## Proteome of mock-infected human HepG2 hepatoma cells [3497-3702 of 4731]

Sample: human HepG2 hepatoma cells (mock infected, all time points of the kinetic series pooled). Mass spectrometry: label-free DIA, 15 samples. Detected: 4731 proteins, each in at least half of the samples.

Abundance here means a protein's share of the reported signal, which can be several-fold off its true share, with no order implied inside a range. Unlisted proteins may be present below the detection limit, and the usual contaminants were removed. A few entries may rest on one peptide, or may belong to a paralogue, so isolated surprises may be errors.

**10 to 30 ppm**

| symbol | protein |
| --- | --- |
| ABI1 | Abl interactor 1 |
| ACYP2 | Acylphosphatase-2 |
| AGFG1 | Arf-GAP domain and FG repeat-containing protein 1 |
| ALAS1 | 5-aminolevulinate synthase, non-specific, mitochondrial |
| ALPI | Intestinal-type alkaline phosphatase |
| ANKHD1 | Ankyrin repeat and KH domain-containing protein 1 |
| ANXA7 | Annexin A7 |
| AP1S1 | AP-1 complex subunit sigma-1A |
| AP1S2 | AP-1 complex subunit sigma-2 |
| ARFGAP2 | ADP-ribosylation factor GTPase-activating protein 2 |
| ARL15 | ADP-ribosylation factor-like protein 15 |
| ARL3 | ADP-ribosylation factor-like protein 3 |
| ARL6IP4 | ADP-ribosylation factor-like protein 6-interacting protein 4 |
| ARL6IP6 | ADP-ribosylation factor-like protein 6-interacting protein 6 |
| ARMC6 | Armadillo repeat-containing protein 6 |
| ARRB2 | Beta-arrestin-2 |
| ARV1 | Protein ARV1 |
| ASMTL | Probable bifunctional dTTP/UTP pyrophosphatase/methyltransferase protein |
| ATP8B1 | Phospholipid-transporting ATPase IC |
| ATXN2 | Ataxin-2 |
| B3GNT2 | N-acetyllactosaminide beta-1,3-N-acetylglucosaminyltransferase 2 |
| BAZ1A | Bromodomain adjacent to zinc finger domain protein 1A |
| BPTF | Nucleosome-remodeling factor subunit BPTF |
| C1GALT1C1 | C1GALT1-specific chaperone 1 |
| C20orf27 |  |
| C8G | Complement component C8 gamma chain |
| CAD | Multifunctional protein CAD |
| CAMSAP3 | Calmodulin-regulated spectrin-associated protein 3 |
| CARM1 | Histone-arginine methyltransferase CARM1 |
| CC2D1A | Coiled-coil and C2 domain-containing protein 1A |
| CCDC22 | Coiled-coil domain-containing protein 22 |
| CCNH | Cyclin-H |
| CDC42BPB | Serine/threonine-protein kinase MRCK beta |
| CDKN1B | Cyclin-dependent kinase inhibitor 1B |
| CNNM3 | Metal transporter CNNM3 |
| COG7 | Conserved oligomeric Golgi complex subunit 7 |
| CREB1 | Cyclic AMP-responsive element-binding protein 1 |
| CTPS2 | CTP synthase 2 |
| DCAF8 | DDB1- and CUL4-associated factor 8 |
| DCPS | m7GpppX diphosphatase |
| DCTN3 | Dynactin subunit 3 |
| DHRS11 | Dehydrogenase/reductase SDR family member 11 |
| DHX36 | ATP-dependent DNA/RNA helicase DHX36 |
| DIMT1 | Dimethyladenosine transferase |
| DNAJC1 | DnaJ homolog subfamily C member 1 |
| DNAJC16 | DnaJ homolog subfamily C member 16 |
| DNAJC8 | DnaJ homolog subfamily C member 8 |
| DPH3 | Diphthamide biosynthesis protein 3 |
| DST | Dystonin |
| DYNLT1 | Dynein light chain Tctex-type 1 |
| EP400 | E1A-binding protein p400 |
| EPS15L1 | Epidermal growth factor receptor substrate 15-like 1 |
| ERBIN | Erbin |
| FADS1 | Acyl-CoA (8-3)-desaturase |
| FAM234A | Protein FAM234A |
| FHOD1 | FH1/FH2 domain-containing protein 1 |
| FYCO1 | FYVE and coiled-coil domain-containing protein 1 |
| GAK | Cyclin-G-associated kinase |
| GGA2 | ADP-ribosylation factor-binding protein GGA2 |
| GIPC1 | PDZ domain-containing protein GIPC1 |
| GNPAT | Dihydroxyacetone phosphate acyltransferase |
| GOLGA3 | Golgin subfamily A member 3 |
| GPAM | Glycerol-3-phosphate acyltransferase 1, mitochondrial |
| HIRA | Protein HIRA |
| HRAS | GTPase HRas |
| INPP5K | Inositol polyphosphate 5-phosphatase K |
| INTS1 | Integrator complex subunit 1 |
| ITGB2 | Integrin beta-2 |
| ITGB4 | Integrin beta-4 |
| ITPR1 | Inositol 1,4,5-trisphosphate-gated calcium channel ITPR1 |
| KDM6A | Lysine-specific demethylase 6A |
| KIFBP | KIF-binding protein |
| KYNU | Kynureninase |
| LARP4B | La-related protein 4B |
| LIN28B | Protein lin-28 homolog B |
| LMF1 | Lipase maturation factor 1 |
| LRRFIP1 | Leucine-rich repeat flightless-interacting protein 1 |
| LTN1 | E3 ubiquitin-protein ligase listerin |
| LZIC | Protein LZIC |
| MAGED2 | Melanoma-associated antigen D2 |
| MAP2K2 | Dual specificity mitogen-activated protein kinase kinase 2 |
| MAPRE2 | Microtubule-associated protein RP/EB family member 2 |
| MAT2A | S-adenosylmethionine synthase isoform type-2 |
| MBD1 | Methyl-CpG-binding domain protein 1 |
| MBD2 | Methyl-CpG-binding domain protein 2 |
| MBD3 | Methyl-CpG-binding domain protein 3 |
| MBNL1 | Muscleblind-like protein 1 |
| MCF2L | Guanine nucleotide exchange factor DBS |
| MCRIP1 | Mapk-regulated corepressor-interacting protein 1 |
| MGAT2 | Alpha-1,6-mannosyl-glycoprotein 2-beta-N-acetylglucosaminyltransferase |
| MICU2 | Calcium uptake protein 2, mitochondrial |
| MIGA1 | Mitoguardin 1 |
| MOCS1 | Molybdenum cofactor biosynthesis protein 1 |
| MPC2 | Mitochondrial pyruvate carrier 2 |
| MRPL30 | Large ribosomal subunit protein uL30m |
| MRPS2 | Small ribosomal subunit protein uS2m |
| MTERF3 | Transcription termination factor 3, mitochondrial |
| MTERF4 | Transcription termination factor 4, mitochondrial |
| MTNAP1 | Mitochondrial nucleoid-associated protein 1 |
| MUL1 | Mitochondrial ubiquitin ligase activator of NFKB 1 |
| MVK | Mevalonate kinase |
| NAA25 | N-alpha-acetyltransferase 25, NatB auxiliary subunit |
| NBN | Nibrin |
| NCOA4 | Nuclear receptor coactivator 4 |
| NGEF | Ephexin-1 |
| NOL8 | Nucleolar protein 8 |
| NT5C2 | Cytosolic purine 5'-nucleotidase |
| NTPCR | Cancer-related nucleoside-triphosphatase |
| NVL | Nuclear valosin-containing protein-like |
| OSGEP | tRNA N6-adenosine threonylcarbamoyltransferase |
| PAPSS1 | Bifunctional 3'-phosphoadenosine 5'-phosphosulfate synthase 1 |
| PARP14 | Protein mono-ADP-ribosyltransferase PARP14 |
| PCDH1 | Protocadherin-1 |
| PCF11 | Pre-mRNA cleavage complex 2 protein Pcf11 |
| PCSK6 | Proprotein convertase subtilisin/kexin type 6 |
| PDK1 | [Pyruvate dehydrogenase (acetyl-transferring)] kinase isozyme 1, mitochondrial |
| PDZD8 | PDZ domain-containing protein 8 |
| PHF6 | PHD finger protein 6 |
| PHLDB2 | Pleckstrin homology-like domain family B member 2 |
| PIP4P2 | Type 2 phosphatidylinositol 4,5-bisphosphate 4-phosphatase |
| PLCG1 | 1-phosphatidylinositol 4,5-bisphosphate phosphodiesterase gamma-1 |
| PNPLA4 | Patatin-like phospholipase domain-containing protein 4 |
| POGLUT3 | Protein O-glucosyltransferase 3 |
| POGZ | Pogo transposable element with ZNF domain |
| POP7 | Ribonuclease P protein subunit p20 |
| PPID | Peptidyl-prolyl cis-trans isomerase D |
| PPP1R9B | Neurabin-2 |
| PPP2R2A | Serine/threonine-protein phosphatase 2A 55 kDa regulatory subunit B alpha isoform |
| PPP2R5D | Serine/threonine-protein phosphatase 2A 56 kDa regulatory subunit delta isoform |
| PPP4R1 | Serine/threonine-protein phosphatase 4 regulatory subunit 1 |
| PPP6C | Serine/threonine-protein phosphatase 6 catalytic subunit |
| PQBP1 | Polyglutamine-binding protein 1 |
| PRKAA1 | 5'-AMP-activated protein kinase catalytic subunit alpha-1 |
| PRKACG | cAMP-dependent protein kinase catalytic subunit gamma |
| PTCD2 | Pentatricopeptide repeat-containing protein 2, mitochondrial |
| PTPRG | Receptor-type tyrosine-protein phosphatase gamma |
| PTPRJ | Receptor-type tyrosine-protein phosphatase eta |
| RAB34 |  |
| RABEP2 | Rab GTPase-binding effector protein 2 |
| RBBP6 | E3 ubiquitin-protein ligase RBBP6 |
| RBM3 | RNA-binding protein 3 |
| RBPMS | RNA-binding protein with multiple splicing |
| RDH10 | Retinol dehydrogenase 10 |
| RELA | Transcription factor p65 |
| RIC8A | Chaperone Ric-8A |
| RO60 | RNA-binding protein RO60 |
| RPA2 | Replication protein A 32 kDa subunit |
| RSU1 | Ras suppressor protein 1 |
| SCYL2 | SCY1-like protein 2 |
| SERPINI1 | Neuroserpin |
| SGPP1 | Sphingosine-1-phosphate phosphatase 1 |
| SH3BGRL3 | SH3 domain-binding glutamic acid-rich-like protein 3 |
| SKIV2L |  |
| SLC12A6 | Solute carrier family 12 member 6 |
| SLC18B1 | MFS-type transporter SLC18B1 |
| SLC1A4 | Neutral amino acid transporter A |
| SLC25A33 | Solute carrier family 25 member 33 |
| SLC2A8 | Solute carrier family 2, facilitated glucose transporter member 8 |
| SLC38A9 | Neutral amino acid transporter 9 |
| SLC7A6 | Y+L amino acid transporter 2 |
| SLK | STE20-like serine/threonine-protein kinase |
| SMARCA2 | SWI/SNF-related matrix-associated actin-dependent regulator of chromatin subfamily A member 2 |
| SMARCC1 | SWI/SNF complex subunit SMARCC1 |
| SNX4 | Sorting nexin-4 |
| SP110 | Sp110 nuclear body protein |
| SPRYD7 | SPRY domain-containing protein 7 |
| ST3GAL4 | CMP-N-acetylneuraminate-beta-galactosamide-alpha-2,3-sialyltransferase 4 |
| STARD7 | StAR-related lipid transfer protein 7, mitochondrial |
| STAU2 | Double-stranded RNA-binding protein Staufen homolog 2 |
| SUPT7L | STAGA complex 65 subunit gamma |
| SYNE3 | Nesprin-3 |
| SYVN1 | E3 ubiquitin-protein ligase synoviolin |
| TAF7 | Transcription initiation factor TFIID subunit 7 |
| TBC1D2B | TBC1 domain family member 2B |
| TBC1D4 | TBC1 domain family member 4 |
| TCF20 | Transcription factor 20 |
| TDP2 | Tyrosyl-DNA phosphodiesterase 2 |
| TEFM | Transcription elongation factor, mitochondrial |
| TIMM10B | Mitochondrial import inner membrane translocase subunit Tim10 B |
| TMED1 | Transmembrane emp24 domain-containing protein 1 |
| TMEM179B | Transmembrane protein 179B |
| TMEM63A | Mechanosensitive cation channel TMEM63A |
| TMPPE | Transmembrane protein with metallophosphoesterase domain |
| TOLLIP | Toll-interacting protein |
| TRIM4 | E3 ubiquitin-protein ligase TRIM4 |
| TRIM71 | E3 ubiquitin-protein ligase TRIM71 |
| TRMT1 | tRNA (guanine(26)-N(2))-dimethyltransferase |
| TTI2 | TELO2-interacting protein 2 |
| TTN | Titin |
| UBE3C | Ubiquitin-protein ligase E3C |
| UBXN1 | UBX domain-containing protein 1 |
| UFD1 | Ubiquitin recognition factor in ER-associated degradation protein 1 |
| VPS16 | Vacuolar protein sorting-associated protein 16 homolog |
| VPS26B | Vacuolar protein sorting-associated protein 26B |
| VTI1A | Vesicle transport through interaction with t-SNAREs homolog 1A |
| WASHC5 | WASH complex subunit 5 |
| WDR48 | WD repeat-containing protein 48 |
| WIPI1 | WD repeat domain phosphoinositide-interacting protein 1 |
| XAB2 | Pre-mRNA-splicing factor SYF1 |
| XYLB | Xylulose kinase |
| YKT6 | Synaptobrevin homolog YKT6 |
| ZC3H13 | Zinc finger CCCH domain-containing protein 13 |
| ZDHHC5 | Palmitoyltransferase ZDHHC5 |
| ZNF175 | Zinc finger protein 175 |
| ZNF281 | Zinc finger protein 281 |
| ZZEF1 | Zinc finger ZZ-type and EF-hand domain-containing protein 1 |